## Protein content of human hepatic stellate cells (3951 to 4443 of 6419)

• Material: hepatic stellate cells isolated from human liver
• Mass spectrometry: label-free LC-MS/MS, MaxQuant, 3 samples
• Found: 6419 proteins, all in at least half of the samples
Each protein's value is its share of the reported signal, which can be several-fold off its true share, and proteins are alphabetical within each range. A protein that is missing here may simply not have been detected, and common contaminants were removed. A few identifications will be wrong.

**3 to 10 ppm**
gene name,protein name
ABCA2,ATP-binding cassette sub-family A member 2
ABCB7,"Iron-sulfur clusters transporter ABCB7, mitochondrial"
ABHD6,Monoacylglycerol lipase ABHD6
ABR,Active breakpoint cluster region-related protein
ACAP2,"Arf-GAP with coiled-coil, ANK repeat and PH domain-containing protein 2"
ADA,Adenosine deaminase
ADAMTS1,A disintegrin and metalloproteinase with thrombospondin motifs 1
ADAMTS2,A disintegrin and metalloproteinase with thrombospondin motifs 2
ADGRL2,Adhesion G protein-coupled receptor L2
ADNP,Activity-dependent neuroprotector homeobox protein
ADPRS,ADP-ribosylhydrolase ARH3
AFDN,Afadin
AFG2A,ATPase family gene 2 protein homolog A
AFG2B,ATPase family gene 2 protein homolog B
AGO1,Protein argonaute-1
AGPAT4,1-acyl-sn-glycerol-3-phosphate acyltransferase delta
AKAP8,A-kinase anchor protein 8
AKAP8L,A-kinase anchor protein 8-like
AKR1C2,Aldo-keto reductase family 1 member C2
AKT1S1,Proline-rich AKT1 substrate 1
ALKBH5,RNA demethylase ALKBH5
AMACR,Alpha-methylacyl-CoA racemase
AMIGO2,Amphoterin-induced protein 2
AMPD3,AMP deaminase 3
ANAPC4,Anaphase-promoting complex subunit 4
ANAPC5,Anaphase-promoting complex subunit 5
ANKIB1,Ankyrin repeat and IBR domain-containing protein 1
ANKRD44,Serine/threonine-protein phosphatase 6 regulatory ankyrin repeat subunit B
ANKRD50,Ankyrin repeat domain-containing protein 50
ANKZF1,tRNA endonuclease ANKZF1
AP1S1,AP-1 complex subunit sigma-1A
AP5Z1,AP-5 complex subunit zeta-1
APH1A,Gamma-secretase subunit APH-1A
ARFGAP2,ADP-ribosylation factor GTPase-activating protein 2
ARHGAP25,Rho GTPase-activating protein 25
ARHGAP5,Rho GTPase-activating protein 5
ARHGEF12,Rho guanine nucleotide exchange factor 12
ARID1A,AT-rich interactive domain-containing protein 1A
ARL15,ADP-ribosylation factor-like protein 15
ARMC8,Armadillo repeat-containing protein 8
ASAP2,"Arf-GAP with SH3 domain, ANK repeat and PH domain-containing protein 2"
ATF6B,Cyclic AMP-dependent transcription factor ATF-6 beta
ATG4B,Cysteine protease ATG4B
ATP11B,Phospholipid-transporting ATPase IF
ATP7A,Copper-transporting ATPase 1
ATPAF1,ATP synthase mitochondrial F1 complex assembly factor 1
ATRX,Transcriptional regulator ATRX
AVEN,Cell death regulator Aven
AXL,Tyrosine-protein kinase receptor UFO
BACC1,BPTF-associated chromatin complex component 1
BACE1,Beta-secretase 1
BAG5,BAG family molecular chaperone regulator 5
BAK1,Bcl-2 homologous antagonist/killer
BCKDK,Branched-chain alpha-ketoacid dehydrogenase kinase
BMP1/TLL2,Bone morphogenetic protein 1
BNIP1,Vesicle transport protein SEC20
BPGM,Bisphosphoglycerate mutase
BPI,Bactericidal permeability-increasing protein
BUD23,18S rRNA (guanine-N(7))-methyltransferase
BYSL,Bystin
C12orf57,Protein C10
C1QTNF1,Complement C1q tumor necrosis factor-related protein 1
C2CD2L,Phospholipid transfer protein C2CD2L
CANT1,Soluble calcium-activated nucleotidase 1
CCDC134,Coiled-coil domain-containing protein 134
CCDC25,Coiled-coil domain-containing protein 25
CCNDBP1,Cyclin-D1-binding protein 1
CD2BP2,CD2 antigen cytoplasmic tail-binding protein 2
CDC16,Cell division cycle protein 16 homolog
CDC27,Cell division cycle protein 27 homolog
CDR2L,Cerebellar degeneration-related protein 2-like
CEBPB,CCAAT/enhancer-binding protein beta
CERT1,Ceramide transfer protein
CIAO2B,Cytosolic iron-sulfur assembly component 2B
CLMP,CXADR-like membrane protein
CLN6,Ceroid-lipofuscinosis neuronal protein 6
CMBL,Carboxymethylenebutenolidase homolog
CMC2,COX assembly mitochondrial protein 2 homolog
CNOT3,CCR4-NOT transcription complex subunit 3
COL15A1,Collagen alpha-1(XV) chain
COMMD3-BMI1,Polycomb complex protein BMI-1
COMMD7,COMM domain-containing protein 7
COQ8B,"Atypical kinase COQ8B, mitochondrial"
COQ9,"Ubiquinone biosynthesis protein COQ9, mitochondrial"
COX11,"Cytochrome c oxidase assembly protein COX11, mitochondrial"
COX17,Cytochrome c oxidase copper chaperone
CPA1,Carboxypeptidase A1
CPNE2,Copine-2
CPSF2,Cleavage and polyadenylation specificity factor subunit 2
CRABP2,Cellular retinoic acid-binding protein 2
CRELD1,Protein disulfide isomerase CRELD1
CRYZL1,Quinone oxidoreductase-like protein 1
CSNK1G3,Casein kinase I isoform gamma-3
CTR9,RNA polymerase-associated protein CTR9 homolog
CWC15,Spliceosome-associated protein CWC15 homolog
CWC22,Pre-mRNA-splicing factor CWC22 homolog
CYP4F11,Cytochrome P450 4F11
DAAM1,Disheveled-associated activator of morphogenesis 1
DAPK1,Death-associated protein kinase 1
DCAF6,DDB1- and CUL4-associated factor 6
DCBLD2,"Discoidin, CUB and LCCL domain-containing protein 2"
DCTN5,Dynactin subunit 5
DCUN1D1,DCN1-like protein 1
DDX41,Probable ATP-dependent RNA helicase DDX41
DDX51,ATP-dependent RNA helicase DDX51
DDX52,Probable ATP-dependent RNA helicase DDX52
DENND6A,Protein DENND6A
DFFA,DNA fragmentation factor subunit alpha
DIDO1,Death-inducer obliterator 1
DIPK1A,Divergent protein kinase domain 1A
DIS3L2,DIS3-like exonuclease 2
DNAJC9,DnaJ homolog subfamily C member 9
DOCK9,Dedicator of cytokinesis protein 9
DOLK,Dolichol kinase
DTX3L,E3 ubiquitin-protein ligase DTX3L
DYNC2H1,Cytoplasmic dynein 2 heavy chain 1
EARS2,"Nondiscriminating glutamyl-tRNA synthetase EARS2, mitochondrial"
EDC3,Enhancer of mRNA-decapping protein 3
EFEMP2,EGF-containing fibulin-like extracellular matrix protein 2
EFHD1,EF-hand domain-containing protein D1
EGLN1,Egl nine homolog 1
ELMO2,Engulfment and cell motility protein 2
EMC8,ER membrane protein complex subunit 8
EML1,Echinoderm microtubule-associated protein-like 1
ENPP4,Bis(5'-adenosyl)-triphosphatase ENPP4
ENSA,Alpha-endosulfine
EPB41L1,Band 4.1-like protein 1
ERBB2,Receptor tyrosine-protein kinase erbB-2
ERF,ETS domain-containing transcription factor ERF
ERI3,ERI1 exoribonuclease 3
EVI5,Ecotropic viral integration site 5 protein homolog
EVL,Ena/VASP-like protein
EXOSC2,Exosome complex component RRP4
EXOSC7,Exosome complex component RRP42
EXOSC8,Exosome complex component RRP43
EXOSC9,Exosome complex component RRP45
EXT1,Exostosin-1
EXT2,Exostosin-2
F8A1,40-kDa huntingtin-associated protein
FADS1,Acyl-CoA (8-3)-desaturase
FAM50A,Protein FAM50A
FBXL20,F-box/LRR-repeat protein 20
FCHO2,F-BAR domain only protein 2
FGD4,"FYVE, RhoGEF and PH domain-containing protein 4"
FIP1L1,
FITM2,Acyl-coenzyme A diphosphatase FITM2
FLAD1,FAD synthase
FN3KRP,Ketosamine-3-kinase
FNBP1,Formin-binding protein 1
FRMD4A,FERM domain-containing protein 4A
FRMD6,FERM domain-containing protein 6
GADD45GIP1,Large ribosomal subunit protein mL64
GALC,Galactocerebrosidase
GALNT10,Polypeptide N-acetylgalactosaminyltransferase 10
GALNT12,Polypeptide N-acetylgalactosaminyltransferase 12
GALNT5,Polypeptide N-acetylgalactosaminyltransferase 5
GASK1B,Golgi-associated kinase 1B
GATB,"Glutamyl-tRNA(Gln) amidotransferase subunit B, mitochondrial"
GBP2,Guanylate-binding protein 2
GCAT,"2-amino-3-ketobutyrate coenzyme A ligase, mitochondrial"
GCLC,Glutamate--cysteine ligase catalytic subunit
GEMIN7,Gem-associated protein 7
GFM2,"Ribosome-releasing factor 2, mitochondrial"
GINM1,Glycoprotein integral membrane protein 1
GIT1,ARF GTPase-activating protein GIT1
GLA,Alpha-galactosidase A
GLMP,Glycosylated lysosomal membrane protein
GLYR1,Cytokine-like nuclear factor N-PAC
GPHN,Gephyrin
GPKOW,G-patch domain and KOW motifs-containing protein
GPSM1,G-protein-signaling modulator 1
GRIPAP1,GRIP1-associated protein 1
GRWD1,Glutamate-rich WD repeat-containing protein 1
GSTZ1,Maleylacetoacetate isomerase
GXYLT1,Glucoside xylosyltransferase 1
HACD1,Very-long-chain (3R)-3-hydroxyacyl-CoA dehydratase 1
HAT1,Histone acetyltransferase type B catalytic subunit
HBA2,
HDAC2,Histone deacetylase 2
HDAC6,Protein deacetylase HDAC6
HECTD4,Probable E3 ubiquitin-protein ligase HECTD4
HECW2,E3 ubiquitin-protein ligase HECW2
HINT2,Adenosine 5'-monophosphoramidase HINT2
HINT3,Adenosine 5'-monophosphoramidase HINT3
HLA-DRB1,"HLA class II histocompatibility antigen, DRB1 beta chain"
HMGA2,High mobility group protein HMGI-C
HOMER3,Homer protein homolog 3
HRAS,GTPase HRas
HSBP1,Heat shock factor-binding protein 1
HSD17B7,3-keto-steroid reductase/17-beta-hydroxysteroid dehydrogenase 7
HTRA1,Serine protease HTRA1
HYI,Putative hydroxypyruvate isomerase
IAH1,Isoamyl acetate-hydrolyzing esterase 1 homolog
IFIT5,Interferon-induced protein with tetratricopeptide repeats 5
IFT122,Intraflagellar transport protein 122 homolog
ILKAP,Integrin-linked kinase-associated serine/threonine phosphatase 2C
IMP3,U3 small nucleolar ribonucleoprotein protein IMP3
INTS6,Integrator complex subunit 6
INTS7,Integrator complex subunit 7
IRF2BPL,Probable E3 ubiquitin-protein ligase IRF2BPL
ITGBL1,Integrin beta-like protein 1
ITIH1,Inter-alpha-trypsin inhibitor heavy chain H1
JCAD,Junctional cadherin 5-associated protein
KANK1,KN motif and ankyrin repeat domain-containing protein 1
KCT2,Keratinocyte-associated transmembrane protein 2
KIF13A,Kinesin-like protein KIF13A
KIF1B,Kinesin-like protein KIF1B
KIF3A,Kinesin-like protein KIF3A
KLHL22,Kelch-like protein 22
KRI1,Protein KRI1 homolog
L3HYPDH,Trans-3-hydroxy-L-proline dehydratase
LARP6,La-related protein 6
LBR,Delta(14)-sterol reductase LBR
LIMK2,LIM domain kinase 2
LMBRD2,G-protein coupled receptor-associated protein LMBRD2
LONP2,"Lon protease homolog 2, peroxisomal"
LPCAT4,Lysophospholipid acyltransferase LPCAT4
LPXN,Leupaxin
LRRC17,Leucine-rich repeat-containing protein 17
LRRC8C,Volume-regulated anion channel subunit LRRC8C
LSM4,U6 snRNA-associated Sm-like protein LSm4
LTBP3,Latent-transforming growth factor beta-binding protein 3
LUC7L,Putative RNA-binding protein Luc7-like 1
LYN,Tyrosine-protein kinase Lyn
LZIC,Protein LZIC
LZTFL1,Leucine zipper transcription factor-like protein 1
MAEA,E3 ubiquitin-protein transferase MAEA
MAGI1,"Membrane-associated guanylate kinase, WW and PDZ domain-containing protein 1"
MAN1A2,"Mannosyl-oligosaccharide 1,2-alpha-mannosidase IB"
MAN2A2,Alpha-mannosidase 2x
MAN2C1,Alpha-mannosidase 2C1
MAP3K7,Mitogen-activated protein kinase kinase kinase 7
MAPKAPK2,MAP kinase-activated protein kinase 2
MBD2,Methyl-CpG-binding domain protein 2
MCAT,"Malonyl-CoA-acyl carrier protein transacylase, mitochondrial"
MCC,Colorectal mutant cancer protein
MCUR1,Mitochondrial calcium uniporter regulator 1
ME3,"NADP-dependent malic enzyme, mitochondrial"
MEDAG,Mesenteric estrogen-dependent adipogenesis protein
MEGF6,Multiple epidermal growth factor-like domains protein 6
MEX3B/MEX3C,RNA-binding protein MEX3B
MFSD12,Major facilitator superfamily domain-containing protein 12
MIOS,GATOR2 complex protein MIOS
MLLT1,Protein ENL
MLST8,Target of rapamycin complex subunit LST8
MOSPD1,Motile sperm domain-containing protein 1
MPG,DNA-3-methyladenine glycosylase
MPHOSPH10,U3 small nucleolar ribonucleoprotein protein MPP10
MPI,Mannose-6-phosphate isomerase
MPP1,55 kDa erythrocyte membrane protein
MRAS,Ras-related protein M-Ras
MRPL21,Large ribosomal subunit protein bL21m
MRPL27,Large ribosomal subunit protein bL27m
MRPL30,Large ribosomal subunit protein uL30m
MRPL33,Large ribosomal subunit protein bL33m
MRPL40,Large ribosomal subunit protein mL40
MRPL41,Large ribosomal subunit protein mL41
MRPL50,Large ribosomal subunit protein mL50
MRPS17,Small ribosomal subunit protein uS17m
MRPS24,Small ribosomal subunit protein uS3m
MRRF,"Ribosome-recycling factor, mitochondrial"
MSH2,DNA mismatch repair protein Msh2
MSRB2,"Methionine-R-sulfoxide reductase B2, mitochondrial"
MT-ND2,NADH-ubiquinone oxidoreductase chain 2
MTX3,Metaxin-3
MVK,Mevalonate kinase
MYG1,MYG1 exonuclease
MYL6B,Myosin light chain 6B
NAA35,"N-alpha-acetyltransferase 35, NatC auxiliary subunit"
NARS2,Asparaginyl-tRNA synthetase
NAT1,Arylamine N-acetyltransferase 1
NAXD,ATP-dependent (S)-NAD(P)H-hydrate dehydratase
NCAPD2,Condensin complex subunit 1
NCK1,SH2/SH3 adapter protein NCK1
NCOR2,Nuclear receptor corepressor 2
NDC1,Nucleoporin NDC1
NDE1,Nuclear distribution protein nudE homolog 1
NDUFAF7,"Protein arginine methyltransferase NDUFAF7, mitochondrial"
NDUFB7,NADH dehydrogenase [ubiquinone] 1 beta subcomplex subunit 7
NDUFC1,"NADH dehydrogenase [ubiquinone] 1 subunit C1, mitochondrial"
NEB,Nebulin
NELFB,Negative elongation factor B
NFKBIB,NF-kappa-B inhibitor beta
NGDN,Neuroguidin
NHLRC2,NHL repeat-containing protein 2
NKRF,NF-kappa-B-repressing factor
NLE1,Notchless protein homolog 1
NOP9,Nucleolar protein 9
NPR2,Atrial natriuretic peptide receptor 2
NPR3,Atrial natriuretic peptide receptor 3
NR3C1,Glucocorticoid receptor
NRBP1,Nuclear receptor-binding protein
NXF1,Nuclear RNA export factor 1
OMA1,"Metalloendopeptidase OMA1, mitochondrial"
OSBPL5,Oxysterol-binding protein-related protein 5
OSTM1,Osteopetrosis-associated transmembrane protein 1
OTUD4,OTU domain-containing protein 4
PANX1,Pannexin-1
PARD3,Partitioning defective 3 homolog
PARL,"Presenilin-associated rhomboid-like protein, mitochondrial"
PARP10,Protein mono-ADP-ribosyltransferase PARP10
PARP14,Protein mono-ADP-ribosyltransferase PARP14
PCID2,PCI domain-containing protein 2
PCM1,Pericentriolar material 1 protein
PCYT2,Ethanolamine-phosphate cytidylyltransferase
PDCD1LG2,Programmed cell death 1 ligand 2
PDE12,"2',5'-phosphodiesterase 12"
PDE1C,"Dual specificity calcium/calmodulin-dependent 3',5'-cyclic nucleotide phosphodiesterase 1C"
PDF,"Peptide deformylase, mitochondrial"
PDSS2,All trans-polyprenyl-diphosphate synthase PDSS2
PDXP,Chronophin
PERP,p53 apoptosis effector related to PMP-22
PEX12,Peroxisome assembly protein 12
PEX6,Peroxisomal ATPase PEX6
PHAX,Phosphorylated adapter RNA export protein
PHETA2,Sesquipedalian-2
PHKB,Phosphorylase b kinase regulatory subunit beta
PHLDB2,Pleckstrin homology-like domain family B member 2
PHYH,"Phytanoyl-CoA dioxygenase, peroxisomal"
PID1,"PTB-containing, cubilin and LRP1-interacting protein"
PIGG,"GPI ethanolamine phosphate transferase 2, catalytic subunit"
PIGO,"GPI ethanolamine phosphate transferase 3, catalytic subunit"
PIP5K1C,Phosphatidylinositol 4-phosphate 5-kinase type-1 gamma
PKP4,Plakophilin-4
PLEKHM2,Pleckstrin homology domain-containing family M member 2
PLTP,Phospholipid transfer protein
PLXNB1,Plexin-B1
PMP22,Peripheral myelin protein 22
PODN,Podocan
POGZ,Pogo transposable element with ZNF domain
POLR2L,"DNA-directed RNA polymerases I, II, and III subunit RPABC5"
POLRMT,"DNA-directed RNA polymerase, mitochondrial"
POM121,Nuclear envelope pore membrane protein POM 121
POM121C,Nuclear envelope pore membrane protein POM 121C
POMGNT2,"Protein O-linked-mannose beta-1,4-N-acetylglucosaminyltransferase 2"
POMK,Protein O-mannose kinase
POMT2,Protein O-mannosyl-transferase 2
PORCN,Protein-serine O-palmitoleoyltransferase porcupine
PPIL3,Peptidyl-prolyl cis-trans isomerase-like 3
PPM1A,Protein phosphatase 1A
PPP1R10,Serine/threonine-protein phosphatase 1 regulatory subunit 10
PPP1R2/PPP1R2B,Protein phosphatase inhibitor 2
PPP1R8,Nuclear inhibitor of protein phosphatase 1
PPP3CC,Serine/threonine-protein phosphatase 2B catalytic subunit gamma isoform
PPP4R3A,Serine/threonine-protein phosphatase 4 regulatory subunit 3A
PRKAB2,5'-AMP-activated protein kinase subunit beta-2
PRKCD,Protein kinase C delta type
PRKCI,Protein kinase C iota type
PRPSAP1,Phosphoribosyl pyrophosphate synthase-associated protein 1
PRXL2A,Peroxiredoxin-like 2A
PSEN1,Presenilin-1
PSTPIP2,Proline-serine-threonine phosphatase-interacting protein 2
PTGR3,Prostaglandin reductase 3
PTPRM,Receptor-type tyrosine-protein phosphatase mu
PTPRS,Receptor-type tyrosine-protein phosphatase S
PTRH1,Peptidyl-tRNA hydrolase
RAB30,Ras-related protein Rab-30
RAB43,Ras-related protein Rab-43
RABEP1,Rab GTPase-binding effector protein 1
RABIF,Guanine nucleotide exchange factor MSS4
RABL3,Rab-like protein 3
RAF1,RAF proto-oncogene serine/threonine-protein kinase
RALGAPA1,Ral GTPase-activating protein subunit alpha-1
RANBP6,Ran-binding protein 6
RASAL2,Ras GTPase-activating protein nGAP
RBM26,RNA-binding protein 26
RBMS3,"RNA-binding motif, single-stranded-interacting protein 3"
RBPMS,RNA-binding protein with multiple splicing
REEP4,Receptor expression-enhancing protein 4
REEP6,Receptor expression-enhancing protein 6
RFC4,Replication factor C subunit 4
RICTOR,Rapamycin-insensitive companion of mTOR
RING1,E3 ubiquitin-protein ligase RING1
RNF121,E3 ubiquitin ligase RNF121
RNF149,E3 ubiquitin-protein ligase RNF149
RPAP3,RNA polymerase II-associated protein 3
RPF1,Ribosome production factor 1
RPP40,Ribonuclease P protein subunit p40
RPRD1B,Regulation of nuclear pre-mRNA domain-containing protein 1B
RRP7A,Ribosomal RNA-processing protein 7 homolog A
RWDD1,RWD domain-containing protein 1
SAMD9,Sterile alpha motif domain-containing protein 9
SASH1,SAM and SH3 domain-containing protein 1
SDAD1,Protein SDA1 homolog
SDHAF4,"Succinate dehydrogenase assembly factor 4, mitochondrial"
SDR39U1,Epimerase family protein SDR39U1
SEL1L3,Protein sel-1 homolog 3
SELENBP1,Methanethiol oxidase
SELENON,Selenoprotein N
SELENOO,"Protein adenylyltransferase SelO, mitochondrial"
SERPING1,Plasma protease C1 inhibitor
SESTD1,SEC14 domain and spectrin repeat-containing protein 1
SGTB,Small glutamine-rich tetratricopeptide repeat-containing protein beta
SIN3A,Paired amphipathic helix protein Sin3a
SLC12A6,Solute carrier family 12 member 6
SLC23A2,Solute carrier family 23 member 2
SLC25A16,Solute carrier family 25 member 16
SLC25A46,Mitochondrial outer membrane protein SLC25A46
SLC35A3,UDP-N-acetylglucosamine transporter
SLC35B1,Solute carrier family 35 member B1
SLC9A6,Sodium/hydrogen exchanger 6
SLC9A9,Sodium/hydrogen exchanger 9
SMAD3,Mothers against decapentaplegic homolog 3
SMAP1,Stromal membrane-associated protein 1
SMG1,Serine/threonine-protein kinase SMG1
SMIM7,Small integral membrane protein 7
SNRNP27,U4/U6.U5 small nuclear ribonucleoprotein 27 kDa protein
SPAG1,Sperm-associated antigen 1
SPG7,Mitochondrial inner membrane m-AAA protease component paraplegin
SPPL2B,Signal peptide peptidase-like 2B
SRD5A3,Polyprenal reductase
STAM,Signal transducing adapter molecule 1
STARD3NL,STARD3 N-terminal-like protein
STAU2,Double-stranded RNA-binding protein Staufen homolog 2
STEAP2,Metalloreductase STEAP2
STK25,Serine/threonine-protein kinase 25
STMN1,Stathmin
STX2,Syntaxin-2
SUOX,"Sulfite oxidase, mitochondrial"
SUPT4H1,Transcription elongation factor SPT4
SURF1,Surfeit locus protein 1
SUZ12,Polycomb protein SUZ12
SYNE3,Nesprin-3
SZRD1,SUZ RNA-binding domain-containing
TAPBPL,Tapasin-related protein
TBC1D13,TBC1 domain family member 13
TBC1D4,TBC1 domain family member 4
THOC3,THO complex subunit 3
THOC5,THO complex subunit 5
TLCD3A,TLC domain-containing protein 3A
TM4SF1,Transmembrane 4 L6 family member 1
TMA16,Translation machinery-associated protein 16
TMEM11,"Transmembrane protein 11, mitochondrial"
TMEM115,Transmembrane protein 115
TMEM161A,Transmembrane protein 161A
TMEM200A,Transmembrane protein 200A
TMEM256,Transmembrane protein 256
TMEM41B,Transmembrane protein 41B
TMEM50A,Transmembrane protein 50A
TMPPE,Transmembrane protein with metallophosphoesterase domain
TMT1B,Thiol S-methyltransferase TMT1B
TMUB1,Transmembrane and ubiquitin-like domain-containing protein 1
TNC,Tenascin
TNFRSF10D,Tumor necrosis factor receptor superfamily member 10D
TNIP2,TNFAIP3-interacting protein 2
TOMM40L,Mitochondrial import receptor subunit TOM40B
TRIM16/TRIM16L,Tripartite motif-containing protein 16
TRIM3,Tripartite motif-containing protein 3
TRIM47,E3 ubiquitin-protein ligase TRIM47
TRIP10,Cdc42-interacting protein 4
TRMT1L,tRNA (guanine(27)-N(2))-dimethyltransferase
TRMT2A,tRNA (uracil-5-)-methyltransferase homolog A
TRMT61A,tRNA (adenine(58)-N(1))-methyltransferase catalytic subunit TRMT61A
TSR1,Pre-rRNA-processing protein TSR1 homolog
TSSC4,U5 small nuclear ribonucleoprotein TSSC4
TTC13,Tetratricopeptide repeat protein 13
TTC38,Tetratricopeptide repeat protein 38
TVP23B/TVP23C,Golgi apparatus membrane protein TVP23 homolog B
TXLNG,Gamma-taxilin
TXNDC15,Thioredoxin domain-containing protein 15
UBASH3B,Ubiquitin-associated and SH3 domain-containing protein B
UBP1,Upstream-binding protein 1
UBR2,E3 ubiquitin-protein ligase UBR2
UBTD1,Ubiquitin domain-containing protein 1
UCHL5,Ubiquitin carboxyl-terminal hydrolase isozyme L5
UNC93B1,Protein unc-93 homolog B1
UQCC1,Ubiquinol-cytochrome c reductase complex assembly factor 1
UQCC2,Ubiquinol-cytochrome c reductase complex assembly factor 2
URB2,Unhealthy ribosome biogenesis protein 2 homolog
USP48,Ubiquitin carboxyl-terminal hydrolase 48
UTP25,U3 small nucleolar RNA-associated protein 25 homolog
UTP6,U3 small nucleolar RNA-associated protein 6 homolog
VAMP4,Vesicle-associated membrane protein 4
VEZT,Vezatin
VIRMA,Protein virilizer homolog
VSIR,V-type immunoglobulin domain-containing suppressor of T-cell activation
WDR26,WD repeat-containing protein 26
WDR74,WD repeat-containing protein 74
WIPI2,WD repeat domain phosphoinositide-interacting protein 2
XPC,DNA repair protein complementing XP-C cells
XRCC4,DNA repair protein XRCC4
YIPF6,Protein YIPF6
YPEL5,Protein yippee-like 5
YTHDC2,3'-5' RNA helicase YTHDC2
ZDHHC13,Palmitoyltransferase ZDHHC13
ZDHHC20,Palmitoyltransferase ZDHHC20
ZDHHC5,Palmitoyltransferase ZDHHC5
ZFP91,E3 ubiquitin-protein ligase ZFP91
ZFYVE1,Zinc finger FYVE domain-containing protein 1
ZFYVE21,Zinc finger FYVE domain-containing protein 21
ZNF579,Zinc finger protein 579
ZNF638,Zinc finger protein 638
ZRANB2,Zinc finger Ran-binding domain-containing protein 2